Gpr176, Probable G-protein coupled receptor 176 in Rattus norvegicus [Q64017]

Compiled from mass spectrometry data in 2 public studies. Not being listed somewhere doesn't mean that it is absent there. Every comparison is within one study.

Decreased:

• 3 days of differentiation vs undifferentiated myoblasts [membrane-enriched fraction of rat L6 myoblast cell line differentiated into myotubes]: 1.5-fold (n=3)
• 7-day myotubes vs undifferentiated myoblasts [membrane-enriched fraction of rat L6 myoblast cell line differentiated into myotubes]: 2.1-fold (n=3)
• 3D spheroid culture vs 2D monolayer culture [primary cells from DMBA-induced mammary tumours of female Wistar rats, expanded in culture]: 2.1-fold (n=5)